**Akkermansia muciniphila starch synthase (Amuc_1869)**

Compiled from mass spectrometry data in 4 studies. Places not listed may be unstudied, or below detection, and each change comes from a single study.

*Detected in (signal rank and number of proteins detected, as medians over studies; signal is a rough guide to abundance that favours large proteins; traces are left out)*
cultured cells; no. 400 of 1100 (2 studies, 380 to 420)
feces (Mus musculus with Bacteroides caecimuris with Akkermansia muciniphila); no. 1500 of 3900 (1 study)

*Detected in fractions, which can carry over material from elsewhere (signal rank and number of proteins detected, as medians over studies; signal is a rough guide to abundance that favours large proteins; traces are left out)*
cultured cells, extracellular vesicles; no. 150 of 1200 (1 study)

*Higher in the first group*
feces of gnotobiotic mice colonized with Bacteroides caecimuris; added Akkermansia muciniphila vs Bacteroides caecimuris alone, in control mice: quantified only in wild type, +Akkermansia (n=6)
feces of gnotobiotic mice colonized with Bacteroides caecimuris; added Akkermansia muciniphila vs Bacteroides caecimuris alone, in Hsp60-deleted mice: quantified only in Hsp60 deletion, +Akkermansia (n=6)

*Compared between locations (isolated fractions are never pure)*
secreted fractions of Akkermansia muciniphila culture medium; extracellular vesicles vs EV-free supernatant: 7.4x higher (n=3)